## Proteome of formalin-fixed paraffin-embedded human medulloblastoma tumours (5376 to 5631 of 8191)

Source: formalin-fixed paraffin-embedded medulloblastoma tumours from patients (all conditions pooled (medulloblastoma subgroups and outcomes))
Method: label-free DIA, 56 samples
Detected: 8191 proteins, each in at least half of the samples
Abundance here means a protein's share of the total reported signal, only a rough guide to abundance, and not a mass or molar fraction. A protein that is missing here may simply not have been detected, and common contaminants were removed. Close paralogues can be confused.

5376. PRR3 – Proline-rich protein 3 [P79522]: 18 ppm
5377. BRPF1 – Peregrin [P55201]: 18 ppm
5378. SH2B1 – SH2B adapter protein 1 [Q9NRF2]: 18 ppm
5379. PHF20L1 – PHD finger protein 20-like protein 1 [A8MW92]: 18 ppm
5380. CDKN2A – Cyclin-dependent kinase inhibitor 2A [P42771]: 18 ppm
5381. RICTOR – Rapamycin-insensitive companion of mTOR [Q6R327]: 18 ppm
5382. OSGEPL1 – tRNA N6-adenosine threonylcarbamoyltransferase, mitochondrial [Q9H4B0]: 18 ppm
5383. MT-ND1 – NADH-ubiquinone oxidoreductase chain 1 [P03886]: 18 ppm
5384. NIP7 – 60S ribosome subunit biogenesis protein NIP7 homolog [Q9Y221]: 18 ppm
5385. ANAPC2 – Anaphase-promoting complex subunit 2 [Q9UJX6]: 18 ppm
5386. ITFG1 – T-cell immunomodulatory protein [Q8TB96]: 18 ppm
5387. LRRC41 – Leucine-rich repeat-containing protein 41 [Q15345]: 18 ppm
5388. CEP120 – Centrosomal protein of 120 kDa [Q8N960]: 18 ppm
5389. NARF – Nuclear prelamin A recognition factor [Q9UHQ1]: 18 ppm
5390. FIG4 – Polyphosphoinositide phosphatase [Q92562]: 18 ppm
5391. ARHGAP39 – Rho GTPase-activating protein 39 [Q9C0H5]: 18 ppm
5392. DOCK11 – Dedicator of cytokinesis protein 11 [Q5JSL3]: 18 ppm
5393. CLSTN3 – Calsyntenin-3 [Q9BQT9]: 18 ppm
5394. P4HTM – Transmembrane prolyl 4-hydroxylase [Q9NXG6]: 18 ppm
5395. FLYWCH2 – FLYWCH family member 2 [Q96CP2]: 18 ppm
5396. FLCN – Folliculin [Q8NFG4]: 18 ppm
5397. FBXO21 – F-box only protein 21 [O94952]: 17 ppm
5398. FAAH – Fatty-acid amide hydrolase 1 [O00519]: 17 ppm
5399. TEX2 – Testis-expressed protein 2 [Q8IWB9]: 17 ppm
5400. SENP7 – Sentrin-specific protease 7 [Q9BQF6]: 17 ppm
5401. PRKAA2 – 5'-AMP-activated protein kinase catalytic subunit alpha-2 [P54646]: 17 ppm
5402. UTP6 – U3 small nucleolar RNA-associated protein 6 homolog [Q9NYH9]: 17 ppm
5403. CASP6 – Caspase-6 [P55212]: 17 ppm
5404. SQSTM1 – Sequestosome-1 [Q13501]: 17 ppm
5405. F11R – Junctional adhesion molecule A [Q9Y624]: 17 ppm
5406. SLMAP – Sarcolemmal membrane-associated protein [Q14BN4]: 17 ppm
5407. MRPL20 – Large ribosomal subunit protein bL20m [Q9BYC9]: 17 ppm
5408. OPCML – Opioid-binding protein/cell adhesion molecule [Q14982]: 17 ppm
5409. ABCA2 – ATP-binding cassette sub-family A member 2 [Q9BZC7]: 17 ppm
5410. SH2B2 – SH2B adapter protein 2 [O14492]: 17 ppm
5411. CDK13 – Cyclin-dependent kinase 13 [Q14004]: 17 ppm
5412. EZH2 – Histone-lysine N-methyltransferase EZH2 [Q15910]: 17 ppm
5413. CDS2 – Phosphatidate cytidylyltransferase 2 [O95674]: 17 ppm
5414. JRK – Jerky protein homolog [O75564]: 17 ppm
5415. RPS6KA1 – Ribosomal protein S6 kinase alpha-1 [Q15418]: 17 ppm
5416. ST8SIA3 – Alpha-N-acetylneuraminate alpha-2,8-sialyltransferase ST8SIA3 [O43173]: 17 ppm
5417. RNF181 – E3 ubiquitin-protein ligase RNF181 [Q9P0P0]: 17 ppm
5418. GIGYF1 – GRB10-interacting GYF protein 1 [O75420]: 17 ppm
5419. GNPNAT1 – Glucosamine 6-phosphate N-acetyltransferase [Q96EK6]: 17 ppm
5420. URB2 – Unhealthy ribosome biogenesis protein 2 homolog [Q14146]: 17 ppm
5421. CNNM2 – Metal transporter CNNM2 [Q9H8M5]: 17 ppm
5422. PPP2R5A – Serine/threonine-protein phosphatase 2A 56 kDa regulatory subunit alpha isoform [Q15172]: 17 ppm
5423. PTPN6 – Tyrosine-protein phosphatase non-receptor type 6 [P29350]: 17 ppm
5424. SDF2L1 – Stromal cell-derived factor 2-like protein 1 [Q9HCN8]: 17 ppm
5425. STING1 – Stimulator of interferon genes protein [Q86WV6]: 17 ppm
5426. ABRACL – Costars family protein ABRACL [Q9P1F3]: 17 ppm
5427. RPS6KA3 – Ribosomal protein S6 kinase alpha-3 [P51812]: 17 ppm
5428. UPRT – Uracil phosphoribosyltransferase homolog [Q96BW1]: 17 ppm
5429. MRAS – Ras-related protein M-Ras [O14807]: 17 ppm
5430. TPD52L1 – Tumor protein D53 [Q16890]: 17 ppm
5431. WRAP53 – Telomerase Cajal body protein 1 [Q9BUR4]: 17 ppm
5432. ALDH1A2 – Retinal dehydrogenase 2 [O94788]: 17 ppm
5433. MLLT3 – Protein AF-9 [P42568]: 17 ppm
5434. REL – Proto-oncogene c-Rel [Q04864]: 17 ppm
5435. PLOD2 – Procollagen-lysine,2-oxoglutarate 5-dioxygenase 2 [O00469]: 17 ppm
5436. MTR – Methionine synthase [Q99707]: 17 ppm
5437. PCID2 – PCI domain-containing protein 2 [Q5JVF3]: 17 ppm
5438. TOR1AIP2 – Torsin-1A-interacting protein 2 [Q8NFQ8]: 17 ppm
5439. PIP4P1 – Type 1 phosphatidylinositol 4,5-bisphosphate 4-phosphatase [Q86T03]: 17 ppm
5440. RASA3 – Ras GTPase-activating protein 3 [Q14644]: 17 ppm
5441. ARID4A – AT-rich interactive domain-containing protein 4A [P29374]: 17 ppm
5442. FCER1G – High affinity immunoglobulin epsilon receptor subunit gamma [P30273]: 17 ppm
5443. NAA20 – N-alpha-acetyltransferase 20 [P61599]: 17 ppm
5444. TTC8 – Tetratricopeptide repeat protein 8 [Q8TAM2]: 17 ppm
5445. ITPR1 – Inositol 1,4,5-trisphosphate-gated calcium channel ITPR1 [Q14643]: 17 ppm
5446. NUDT18 – 8-oxo-dGDP phosphatase NUDT18 [Q6ZVK8]: 17 ppm
5447. SH3BP4 – SH3 domain-binding protein 4 [Q9P0V3]: 17 ppm
5448. CADM2 – Cell adhesion molecule 2 [Q8N3J6]: 17 ppm
5449. RPP25 – Ribonuclease P protein subunit p25 [Q9BUL9]: 17 ppm
5450. CYTH2 – Cytohesin-2 [Q99418]: 17 ppm
5451. ITPRIP – Inositol 1,4,5-trisphosphate receptor-interacting protein [Q8IWB1]: 17 ppm
5452. APTX – Aprataxin [Q7Z2E3]: 17 ppm
5453. TRAF6 – TNF receptor-associated factor 6 [Q9Y4K3]: 17 ppm
5454. NWD2 – NACHT and WD repeat domain-containing protein 2 [Q9ULI1]: 17 ppm
5455. PLXDC1 – Plexin domain-containing protein 1 [Q8IUK5]: 17 ppm
5456. C8orf33 – UPF0488 protein C8orf33 [Q9H7E9]: 17 ppm
5457. MGA – MAX gene-associated protein [Q8IWI9]: 17 ppm
5458. PIK3C2A – Phosphatidylinositol 4-phosphate 3-kinase C2 domain-containing subunit alpha [O00443]: 17 ppm
5459. AGFG2 – Arf-GAP domain and FG repeat-containing protein 2 [O95081]: 17 ppm
5460. HDAC1 – Histone deacetylase 1 [Q13547]: 17 ppm
5461. MRPL27 – Large ribosomal subunit protein bL27m [Q9P0M9]: 17 ppm
5462. C2 – Complement C2 [P06681]: 17 ppm
5463. C9orf72 – Guanine nucleotide exchange factor C9orf72 [Q96LT7]: 17 ppm
5464. SNAP23 – Synaptosomal-associated protein 23 [O00161]: 17 ppm
5465. KTI12 – Protein KTI12 homolog [Q96EK9]: 17 ppm
5466. WWOX – WW domain-containing oxidoreductase [Q9NZC7]: 17 ppm
5467. IGHV4-28 – Immunoglobulin heavy variable 4-28 [A0A0C4DH34]: 17 ppm
5468. TXNDC16 – Thioredoxin domain-containing protein 16 [Q9P2K2]: 17 ppm
5469. TMEM131 – Transmembrane protein 131 [Q92545]: 17 ppm
5470. TAF4 – Transcription initiation factor TFIID subunit 4 [O00268]: 17 ppm
5471. LENG1 – Leukocyte receptor cluster member 1 [Q96BZ8]: 17 ppm
5472. MED27 – Mediator of RNA polymerase II transcription subunit 27 [Q6P2C8]: 17 ppm
5473. GPRIN3 – G protein-regulated inducer of neurite outgrowth 3 [Q6ZVF9]: 17 ppm
5474. MAD2L2 – Mitotic spindle assembly checkpoint protein MAD2B [Q9UI95]: 17 ppm
5475. AFTPH – Aftiphilin [Q6ULP2]: 17 ppm
5476. URM1 – Ubiquitin-related modifier 1 [Q9BTM9]: 17 ppm
5477. CNN2 – Calponin-2 [Q99439]: 17 ppm
5478. ZYG11B – Protein zyg-11 homolog B [Q9C0D3]: 17 ppm
5479. SCPEP1 – Retinoid-inducible serine carboxypeptidase [Q9HB40]: 17 ppm
5480. MBLAC1 – Metallo-beta-lactamase domain-containing protein 1 [A4D2B0]: 17 ppm
5481. DHFR – Dihydrofolate reductase [P00374]: 17 ppm
5482. PTPRO – Receptor-type tyrosine-protein phosphatase O [Q16827]: 17 ppm
5483. BCOR – BCL-6 corepressor [Q6W2J9]: 17 ppm
5484. UNC13A – Protein unc-13 homolog A [Q9UPW8]: 17 ppm
5485. TM7SF2 – Delta(14)-sterol reductase TM7SF2 [O76062]: 17 ppm
5486. PPP1R9A – Neurabin-1 [Q9ULJ8]: 17 ppm
5487. SSR3 – Translocon-associated protein subunit gamma [Q9UNL2]: 17 ppm
5488. BLOC1S5 – Biogenesis of lysosome-related organelles complex 1 subunit 5 [Q8TDH9]: 17 ppm
5489. HCCS – Holocytochrome c-type synthase [P53701]: 17 ppm
5490. ARHGAP33 – Rho GTPase-activating protein 33 [O14559]: 17 ppm
5491. IGFBP3 – Insulin-like growth factor-binding protein 3 [P17936]: 17 ppm
5492. ACD – Adrenocortical dysplasia protein homolog [Q96AP0]: 17 ppm
5493. ACTR5 – Actin-related protein 5 [Q9H9F9]: 17 ppm
5494. LINGO1 – Leucine-rich repeat and immunoglobulin-like domain-containing nogo receptor-interacting protein 1 [Q96FE5]: 17 ppm
5495. INTS15 – Integrator complex subunit 15 [Q96N11]: 17 ppm
5496. VHL – von Hippel-Lindau disease tumor suppressor [P40337]: 17 ppm
5497. LRRC14 – Leucine-rich repeat-containing protein 14 [Q15048]: 17 ppm
5498. KNTC1 – Kinetochore-associated protein 1 [P50748]: 17 ppm
5499. CPT1C – Palmitoyl thioesterase CPT1C [Q8TCG5]: 17 ppm
5500. RC3H1 – Roquin-1 [Q5TC82]: 17 ppm
5501. KMT2B – Histone-lysine N-methyltransferase 2B [Q9UMN6]: 17 ppm
5502. NKIRAS1 – NF-kappa-B inhibitor-interacting Ras-like protein 1 [Q9NYS0]: 17 ppm
5503. GOLGA4 – Golgin subfamily A member 4 [Q13439]: 17 ppm
5504. LGALS9 – Galectin-9 [O00182]: 17 ppm
5505. ZBTB4 – Zinc finger and BTB domain-containing protein 4 [Q9P1Z0]: 17 ppm
5506. RPF2 – Ribosome production factor 2 homolog [Q9H7B2]: 17 ppm
5507. PEX16 – Peroxisomal membrane protein PEX16 [Q9Y5Y5]: 17 ppm
5508. SIRT6 – NAD-dependent protein deacylase sirtuin-6 [Q8N6T7]: 17 ppm
5509. TFB1M – Dimethyladenosine transferase 1, mitochondrial [Q8WVM0]: 17 ppm
5510. BAG1 – BAG family molecular chaperone regulator 1 [Q99933]: 17 ppm
5511. XPO6 – Exportin-6 [Q96QU8]: 17 ppm
5512. WDTC1 – WD and tetratricopeptide repeats protein 1 [Q8N5D0]: 17 ppm
5513. ZHX1 – Zinc fingers and homeoboxes protein 1 [Q9UKY1]: 17 ppm
5514. DUS2 – tRNA-dihydrouridine(20) synthase [NAD(P)+]-like [Q9NX74]: 17 ppm
5515. LYAR – Cell growth-regulating nucleolar protein [Q9NX58]: 17 ppm
5516. NHLRC3 – NHL repeat-containing protein 3 [Q5JS37]: 17 ppm
5517. KAT2B – Histone acetyltransferase KAT2B [Q92831]: 17 ppm
5518. ELF2 – ETS-related transcription factor Elf-2 [Q15723]: 17 ppm
5519. PTMA – Prothymosin alpha [P06454]: 17 ppm
5520. MED13 – Mediator of RNA polymerase II transcription subunit 13 [Q9UHV7]: 17 ppm
5521. FRMD4A – FERM domain-containing protein 4A [Q9P2Q2]: 17 ppm
5522. IGLV3-21 – Immunoglobulin lambda variable 3-21 [P80748]: 17 ppm
5523. RGMB – Repulsive guidance molecule B [Q6NW40]: 17 ppm
5524. ROBO3 – Roundabout homolog 3 [Q96MS0]: 17 ppm
5525. METTL17 – Ribosome assembly protein METTL17, mitochondrial [Q9H7H0]: 17 ppm
5526. TBC1D9 – TBC1 domain family member 9 [Q6ZT07]: 17 ppm
5527. KANSL3 – KAT8 regulatory NSL complex subunit 3 [Q9P2N6]: 17 ppm
5528. UBE2T – Ubiquitin-conjugating enzyme E2 T [Q9NPD8]: 17 ppm
5529. AAMP – Angio-associated migratory cell protein [Q13685]: 17 ppm
5530. TAOK2 – Serine/threonine-protein kinase TAO2 [Q9UL54]: 17 ppm
5531. DICER1 – Endoribonuclease Dicer [Q9UPY3]: 17 ppm
5532. MEX3B – RNA-binding protein MEX3B [Q6ZN04]: 17 ppm
5533. CLN5 – Bis(monoacylglycero)phosphate synthase CLN5 [O75503]: 17 ppm
5534. TADA1 – Transcriptional adapter 1 [Q96BN2]: 17 ppm
5535. SLC12A4 – Solute carrier family 12 member 4 [Q9UP95]: 17 ppm
5536. PAGR1 – PAXIP1-associated glutamate-rich protein 1 [Q9BTK6]: 17 ppm
5537. ETV6 – Transcription factor ETV6 [P41212]: 17 ppm
5538. DPH1 – 2-(3-amino-3-carboxypropyl)histidine synthase subunit 1 [Q9BZG8]: 17 ppm
5539. CDC42BPA – Serine/threonine-protein kinase MRCK alpha [Q5VT25]: 17 ppm
5540. TCP11L1 – T-complex protein 11-like protein 1 [Q9NUJ3]: 17 ppm
5541. PRRT2 – Proline-rich transmembrane protein 2 [Q7Z6L0]: 17 ppm
5542. KIFC1 – Kinesin-like protein KIFC1 [Q9BW19]: 17 ppm
5543. CEP192 – Centrosomal protein of 192 kDa [Q8TEP8]: 17 ppm
5544. GLTP – Glycolipid transfer protein [Q9NZD2]: 17 ppm
5545. CTSA – Lysosomal protective protein [P10619]: 17 ppm
5546. C5orf24 – UPF0461 protein C5orf24 [Q7Z6I8]: 17 ppm
5547. CUSTOS – Protein CUSTOS [Q96C57]: 17 ppm
5548. KMT5C – Histone-lysine N-methyltransferase KMT5C [Q86Y97]: 17 ppm
5549. STXBP4 – Syntaxin-binding protein 4 [Q6ZWJ1]: 17 ppm
5550. LYN – Tyrosine-protein kinase Lyn [P07948]: 17 ppm
5551. SLC12A5 – Solute carrier family 12 member 5 [Q9H2X9]: 17 ppm
5552. MPC2 – Mitochondrial pyruvate carrier 2 [O95563]: 17 ppm
5553. SRPK1 – SRSF protein kinase 1 [Q96SB4]: 17 ppm
5554. RNF113A – E3 ubiquitin-protein ligase RNF113A [O15541]: 17 ppm
5555. DHRS7B – Dehydrogenase/reductase SDR family member 7B [Q6IAN0]: 17 ppm
5556. ANK3 – Ankyrin-3 [Q12955]: 17 ppm
5557. KAT8 – Histone acetyltransferase KAT8 [Q9H7Z6]: 17 ppm
5558. N4BP1 – NEDD4-binding protein 1 [O75113]: 17 ppm
5559. GOLGA7 – Golgin subfamily A member 7 [Q7Z5G4]: 17 ppm
5560. MIB2 – E3 ubiquitin-protein ligase MIB2 [Q96AX9]: 17 ppm
5561. FAM171A1 – Protein FAM171A1 [Q5VUB5]: 16 ppm
5562. CASP2 – Caspase-2 [P42575]: 16 ppm
5563. FBXL19 – F-box/LRR-repeat protein 19 [Q6PCT2]: 16 ppm
5564. BHLHE22 – Class E basic helix-loop-helix protein 22 [Q8NFJ8]: 16 ppm
5565. PCMTD2 – Protein-L-isoaspartate O-methyltransferase domain-containing protein 2 [Q9NV79]: 16 ppm
5566. TRMT1L – tRNA (guanine(27)-N(2))-dimethyltransferase [Q7Z2T5]: 16 ppm
5567. CCDC134 – Coiled-coil domain-containing protein 134 [Q9H6E4]: 16 ppm
5568. REEP6 – Receptor expression-enhancing protein 6 [Q96HR9]: 16 ppm
5569. TRIP4 – Activating signal cointegrator 1 [Q15650]: 16 ppm
5570. MTARC1 – Mitochondrial amidoxime-reducing component 1 [Q5VT66]: 16 ppm
5571. RNASEH2B – Ribonuclease H2 subunit B [Q5TBB1]: 16 ppm
5572. EIF1AX – Eukaryotic translation initiation factor 1A, X-chromosomal [P47813]: 16 ppm
5573. MINK1 – Misshapen-like kinase 1 [Q8N4C8]: 16 ppm
5574. LIPE – Hormone-sensitive lipase [Q05469]: 16 ppm
5575. CDHR1 – Cadherin-related family member 1 [Q96JP9]: 16 ppm
5576. ICMT – Protein-S-isoprenylcysteine O-methyltransferase [O60725]: 16 ppm
5577. WDR74 – WD repeat-containing protein 74 [Q6RFH5]: 16 ppm
5578. PATZ1 – POZ-, AT hook-, and zinc finger-containing protein 1 [Q9HBE1]: 16 ppm
5579. SEMA4C – Semaphorin-4C [Q9C0C4]: 16 ppm
5580. KIAA1549 – UPF0606 protein KIAA1549 [Q9HCM3]: 16 ppm
5581. KDM5C – Lysine-specific demethylase 5C [P41229]: 16 ppm
5582. MAGI3 – Membrane-associated guanylate kinase, WW and PDZ domain-containing protein 3 [Q5TCQ9]: 16 ppm
5583. GNPAT – Dihydroxyacetone phosphate acyltransferase [O15228]: 16 ppm
5584. OSBP2 – Oxysterol-binding protein 2 [Q969R2]: 16 ppm
5585. CHEK2 – Serine/threonine-protein kinase Chk2 [O96017]: 16 ppm
5586. PLP1 – Myelin proteolipid protein [P60201]: 16 ppm
5587. ACHE – Acetylcholinesterase [P22303]: 16 ppm
5588. BAZ1A – Bromodomain adjacent to zinc finger domain protein 1A [Q9NRL2]: 16 ppm
5589. SYT11 – Synaptotagmin-11 [Q9BT88]: 16 ppm
5590. SELENON – Selenoprotein N [Q9NZV5]: 16 ppm
5591. FCHO2 – F-BAR domain only protein 2 [Q0JRZ9]: 16 ppm
5592. HK3 – Hexokinase-3 [P52790]: 16 ppm
5593. RRAGA – Ras-related GTP-binding protein A [Q7L523]: 16 ppm
5594. PUS3 – tRNA pseudouridine(38/39) synthase [Q9BZE2]: 16 ppm
5595. FAM162A – Protein FAM162A [Q96A26]: 16 ppm
5596. CCP110 – Centriolar coiled-coil protein of 110 kDa [O43303]: 16 ppm
5597. SIRT5 – NAD-dependent protein deacylase sirtuin-5, mitochondrial [Q9NXA8]: 16 ppm
5598. PPP6R1 – Serine/threonine-protein phosphatase 6 regulatory subunit 1 [Q9UPN7]: 16 ppm
5599. DMWD – Dystrophia myotonica WD repeat-containing protein [Q09019]: 16 ppm
5600. POLR1G – DNA-directed RNA polymerase I subunit RPA34 [O15446]: 16 ppm
5601. CCDC86 – Coiled-coil domain-containing protein 86 [Q9H6F5]: 16 ppm
5602. CCDC117 – Coiled-coil domain-containing protein 117 [Q8IWD4]: 16 ppm
5603. NCS1 – Neuronal calcium sensor 1 [P62166]: 16 ppm
5604. CREG1 – Protein CREG1 [O75629]: 16 ppm
5605. ABT1 – Activator of basal transcription 1 [Q9ULW3]: 16 ppm
5606. SCD5 – Stearoyl-CoA desaturase 5 [Q86SK9]: 16 ppm
5607. AFG1L – AFG1-like ATPase [Q8WV93]: 16 ppm
5608. CHPF2 – Chondroitin sulfate glucuronyltransferase [Q9P2E5]: 16 ppm
5609. WDR41 – WD repeat-containing protein 41 [Q9HAD4]: 16 ppm
5610. USP3 – Ubiquitin carboxyl-terminal hydrolase 3 [Q9Y6I4]: 16 ppm
5611. NOSTRIN – Nostrin [Q8IVI9]: 16 ppm
5612. ABCD4 – Lysosomal cobalamin transporter ABCD4 [O14678]: 16 ppm
5613. MTA3 – Metastasis-associated protein MTA3 [Q9BTC8]: 16 ppm
5614. FSTL1 – Follistatin-related protein 1 [Q12841]: 16 ppm
5615. ICAM1 – Intercellular adhesion molecule 1 [P05362]: 16 ppm
5616. L3MBTL2 – Lethal(3)malignant brain tumor-like protein 2 [Q969R5]: 16 ppm
5617. VPS13D – Intermembrane lipid transfer protein VPS13D [Q5THJ4]: 16 ppm
5618. HDAC7 – Histone deacetylase 7 [Q8WUI4]: 16 ppm
5619. TTYH3 – Protein tweety homolog 3 [Q9C0H2]: 16 ppm
5620. UCK2 – Uridine-cytidine kinase 2 [Q9BZX2]: 16 ppm
5621. SHPRH – E3 ubiquitin-protein ligase SHPRH [Q149N8]: 16 ppm
5622. ANAPC16 – Anaphase-promoting complex subunit 16 [Q96DE5]: 16 ppm
5623. PBK – Lymphokine-activated killer T-cell-originated protein kinase [Q96KB5]: 16 ppm
5624. SELENOP – Selenoprotein P [P49908]: 16 ppm
5625. KDM4A – Lysine-specific demethylase 4A [O75164]: 16 ppm
5626. CLIP3 – CAP-Gly domain-containing linker protein 3 [Q96DZ5]: 16 ppm
5627. ZNF358 – Zinc finger protein 358 [Q9NW07]: 16 ppm
5628. KIAA0319L – Dyslexia-associated protein KIAA0319-like protein [Q8IZA0]: 16 ppm
5629. DPH2 – 2-(3-amino-3-carboxypropyl)histidine synthase subunit 2 [Q9BQC3]: 16 ppm
5630. PARVB – Beta-parvin [Q9HBI1]: 16 ppm
5631. MBIP – MAP3K12-binding inhibitory protein 1 [Q9NS73]: 16 ppm